Title: Sh3bp4 – SH3 domain-binding protein 4, Mus musculus

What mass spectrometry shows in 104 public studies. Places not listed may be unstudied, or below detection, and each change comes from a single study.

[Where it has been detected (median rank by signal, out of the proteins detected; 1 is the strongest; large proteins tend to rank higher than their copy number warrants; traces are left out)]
MH22a cells — no. 450 of 6300 (1 study)
spinal cord stem cell cultures — no. 1000 of 4900 (1 study)
KP-1 cells — no. 940 of 3600 (1 study)
glomeruli — no. 1700 of 9700 (1 study)
hepatoma cells — no. 1800 of 8600 (1 study)
podocytes — no. 1700 of 5500 (2 studies, 1300 to 2100)
mIMCD3 cells — no. 2000 of 5400 (1 study)
KPK cells — no. 1600 of 3700 (1 study)
muscle stem cells — no. 2500 of 6900 (1 study)
tenocytes — no. 2500 of 6200 (1 study)
embryonic fibroblasts — no. 2700 of 6800 (13 studies, middle half 2300 to 3900)
cortical astrocytes — no. 2600 of 6500 (1 study)
embryo head — no. 2900 of 7400 (1 study)
lung adenocarcinoma cells — no. 2500 of 5500 (1 study)
lung — no. 3000 of 7000 (9 studies, middle half 2500 to 3600)
kidney medullary cells — no. 2400 of 4200 (1 study)
anterior presomitic mesoderm — no. 3300 of 7500 (1 study)
kidney glomerulus — no. 3600 of 8800 (1 study)
MEF cells — no. 2800 of 5100 (1 study)
somites — no. 3500 of 7500 (1 study)
glomerulus — no. 3200 of 6200 (4 studies, 2000 to 3900)
spinal cord neural stem cells — no. 3100 of 5400 (1 study)
C2C12 cells — no. 3300 of 6100 (2 studies, 3200 to 3300)
posterior presomitic mesoderm — no. 3700 of 7400 (1 study)
colon epithelial cells — no. 3400 of 6200 (2 studies, 2700 to 4100)
embryonic stem cells — no. 3500 of 6400 (9 studies, middle half 3200 to 4200)
pancreatic cancer cells — no. 3800 of 7100 (1 study)
brain endothelial cells — no. 3600 of 6400 (2 studies, 3400 to 3800)
embryo — no. 3400 of 5700 (1 study)
lung fibroblasts — no. 3900 of 7100 (1 study)
iKras PDAC cells — no. 3300 of 5100 (1 study)
cerebral cortex — no. 4400 of 8600 (1 study)
primary neurons — no. 4500 of 9200 (1 study)
hippocampal neurons — no. 4100 of 7300 (2 studies, 3600 to 4600)
MutuDC cells — no. 3900 of 6400 (1 study)
fibroblasts — no. 4300 of 7900 (1 study)
NIH-3T3 cells — no. 4000 of 6800 (1 study)
thoracic aorta — no. 4400 of 7900 (1 study)
pancreatic cancer organoids — no. 3500 of 5100 (1 study)
neuroblastoma tumor — no. 4500 of 8200 (2 studies, 4200 to 4900)
cortical neurons — no. 4500 of 7700 (2 studies, 4300 to 4700)
striatum — no. 4800 of 8800 (1 study)
pluripotent stem cells — no. 4300 of 7000 (1 study)
forebrain — no. 4500 of 7600 (1 study)
thalamus — no. 4900 of 8800 (1 study)
pancreatic islets — no. 4800 of 8500 (2 studies, 4600 to 5000)
retina — no. 4600 of 7300 (1 study)
cardiac outflow tract — no. 4300 of 6200 (1 study)
brain — no. 5600 of 9400 (3 studies, 5200 to 5700)
stomach — no. 4900 of 7100 (1 study)
hippocampus — no. 5100 of 7700 (3 studies, 3500 to 5600)
Hepa 1-6 cells — no. 5200 of 7800 (1 study)
ovary — no. 5300 of 7900 (1 study)
kidney — no. 5500 of 8200 (3 studies, 4400 to 5600)
spinal cord macrophages — no. 5800 of 8400 (1 study)
liver — no. 6600 of 11000 (1 study)

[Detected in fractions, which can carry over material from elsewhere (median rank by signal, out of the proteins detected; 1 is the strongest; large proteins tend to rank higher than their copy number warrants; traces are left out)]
small intestinal epithelial cells, membranes — no. 1900 of 6400 (1 study)

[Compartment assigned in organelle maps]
plasma membrane — cortical neurons, primary neurons, E14TG2a cells

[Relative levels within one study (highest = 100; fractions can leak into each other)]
lung 100, stomach 30, spleen 24, brain 23, down to large intestine 21
fractions of 4T1 cells: small extracellular vesicles 100, large extracellular vesicles 41, blebbisomes 37, motile vesicles 29, down to 2800 g pellet 10

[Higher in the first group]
EpCAM+ colonic epithelial cells sorted from distal colon of C57BL/6 mice | wild-type C. rodentium-attached cells (6 dpi) vs uninfected | 1.4x (n=3)
EpCAM+ colonic epithelial cells sorted from distal colon of C57BL/6 mice | CRM12 C. rodentium-attached cells (6 dpi) vs uninfected | 1.4x (n=3)
cultured mouse cells with wild-type ZNG1 | Beng50 vs untreated, wild-type cells | 1.8x (n=4)
mouse embryonic stem cells (E14TG2a) differentiated towards epiblast-like cells | 24 h of epiblast-like cell induction vs untreated | 1.6x (n=4)
mouse embryonic stem cells (E14TG2a) differentiated towards epiblast-like cells | 72 h of epiblast-like cell induction vs untreated | 1.8x (n=4)
mouse H2.35 liver epithelial cells | 10 µM remdesivir vs infected DMSO control | 2.8x (n=3)
kidney of male mice | ischemia-reperfusion injury vs sham, both on control diet | 1.7x (n=3)
MutuDC dendritic cell line from mouse | CpG vs mock | 3.8x (n=3)

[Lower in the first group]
brain of C57BL/6J mice | 4 weeks vs 1 week of age | 1.6x (n=9)
decellularized extracellular matrix of colon from mice | DSS colitis day 80 vs healthy | 2x (n=5)
mouse embryonic stem cell-derived gastruloids | 72 h vs 0 h | 1.9x (n=3)
mouse embryonic stem cell-derived gastruloids | 96 h vs 0 h | 1.7x (n=3)
mouse embryonic stem cell-derived gastruloids | 120 h vs 0 h | 1.9x (n=3)
mini-gut organoids grown from mouse Lgr5+ intestinal stem cells in Matrigel | differentiated enterocyte-like state (Wnt inhibition with IWP-2) vs crypt-like state (Wnt stimulation with CHIR99021) | quantified only in crypt-like (n=3)
mini-gut organoids grown in Matrigel from mouse Lgr5+ intestinal stem cells | differentiated (Wnt inhibition, IWP-2) vs crypt-like (Wnt stimulation, CHIR99021) | quantified only in Crypt-like (n=3)

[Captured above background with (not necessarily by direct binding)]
anti-FLAG pull-downs from Atg7 knockout mouse embryonic fibroblasts | ATG7(2) pull-down vs empty vector pull-down | 3.6x (n=3)

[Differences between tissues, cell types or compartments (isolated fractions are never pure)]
extracellular vesicles from mouse 4T1 breast cancer cells | MoVes vs small EVs | 3x lower (n=3)
extracellular vesicles from mouse 4T1 breast cancer cells | MoVes vs large EVs | 1.6x lower (n=3)
Mus musculus | brain capillary fraction vs whole brain lysate | 2.2x higher (n=4)
Mus musculus nuclear extract | lung vs liver, ZT7 | quantified only in Lung ZT7 (n=3)
Mus musculus nuclear extract | lung vs liver, ZT10 | quantified only in Lung ZT10 (n=3)
Mus musculus | podocytes vs endothelial cells | 2.2x higher (n=5)

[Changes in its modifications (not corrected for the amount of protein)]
S245 phosphorylation (Q921I6): mouse 3T3-L1 adipocytes differentiated in culture | chronic insulin vs untreated, both insulin-stimulated | 1.7x lower (n=4)
S245 phosphorylation (Q921I6): mouse 3T3-L1 adipocytes differentiated in culture | dexamethasone vs untreated, both insulin-stimulated | 2.1x lower (n=4)
S245 phosphorylation (Q921I6): mouse 3T3-L1 adipocytes differentiated in culture | TNF vs untreated, both insulin-stimulated | 2.1x lower (n=4)
S245 phosphorylation (Q921I6): ULK1/ULK2 double knockout mouse embryonic fibroblasts | HBSS starvation (1 h) vs fed DMEM, in ULK1-re-expressing cells | 1.6x higher (n=5)
S245 phosphorylation (Q921I6): mouse NMuMG mammary epithelial cells stably expressing the indicated construct | Fgfr2 lacking exon 18 overexpression vs GFP | 1.8x lower (n=4)
S245 phosphorylation (Q921I6): mouse NMuMG mammary epithelial cells stably expressing the indicated construct | Fgfr2 lacking exon 18 fused to Bicc1 vs full-length Fgfr2 fused to Bicc1 | 1.8x lower (n=3)
S270 phosphorylation (Q921I6): mouse 3T3-L1 adipocytes differentiated in culture | insulin (100 nM, 10 min) vs no insulin, in MPQ-treated cells | 4.4x higher (n=4)
S278 phosphorylation (Q921I6): mouse 3T3-L1 adipocytes differentiated in culture | insulin (100 nM, 10 min) vs no insulin, in control cells | 2.8x lower (n=6)
S278 phosphorylation (Q921I6): mouse 3T3-L1 adipocytes differentiated in culture | insulin (100 nM, 10 min) vs no insulin, in dexamethasone-treated cells | 2x lower (n=4)
S278 phosphorylation (Q921I6): mouse 3T3-L1 adipocytes differentiated in culture | insulin (100 nM, 10 min) vs no insulin, in MPQ-treated cells | 2.3x lower (n=4)
S278 phosphorylation (Q921I6): mouse 3T3-L1 adipocytes differentiated in culture | insulin (100 nM, 10 min) vs no insulin, in antimycin A-treated cells | 1.5x lower (n=4); this study has 3 more such comparisons
S278 phosphorylation (Q921I6): ULK1/ULK2 double knockout mouse embryonic fibroblasts | HBSS starvation (1 h) vs fed DMEM, in ULK1-re-expressing cells | 2.3x higher (n=5)
S278 phosphorylation (Q921I6): mouse NMuMG mammary epithelial cells stably expressing the indicated construct | Fgfr2 lacking exon 18 overexpression vs GFP | 2.2x lower (n=4)
S278 phosphorylation (Q921I6): mouse NMuMG mammary epithelial cells stably expressing the indicated construct | Fgfr2 lacking exon 18 vs full-length Fgfr2 | 1.9x lower (n=4)
S278 phosphorylation (Q921I6): mouse NMuMG mammary epithelial cells stably expressing the indicated construct | Fgfr2 lacking exon 18 fused to Bicc1 vs full-length Fgfr2 fused to Bicc1 | 2x lower (n=3)
S295 phosphorylation (Q921I6): mouse NMuMG mammary epithelial cells stably expressing the indicated construct | Fgfr2 lacking exon 18 overexpression vs GFP | 1.6x lower (n=4)
S295 phosphorylation (Q921I6): mouse NMuMG mammary epithelial cells stably expressing the indicated construct | Fgfr2 lacking exon 18 fused to Bicc1 vs full-length Fgfr2 fused to Bicc1 | 1.8x lower (n=3)
S42 phosphorylation (Q921I6): mouse 3T3-L1 adipocytes differentiated in culture | dexamethasone vs untreated, both unstimulated | 3.1x lower (n=4)
S44 phosphorylation (Q921I6): mouse 3T3-L1 adipocytes differentiated in culture | chronic insulin vs untreated, both insulin-stimulated | 2.8x lower (n=4)
Y157 phosphotyrosine (Q921I6): mouse NMuMG mammary epithelial cells stably expressing the indicated construct | Fgfr2 lacking exon 18 vs full-length Fgfr2 | 2.2x higher (n=3)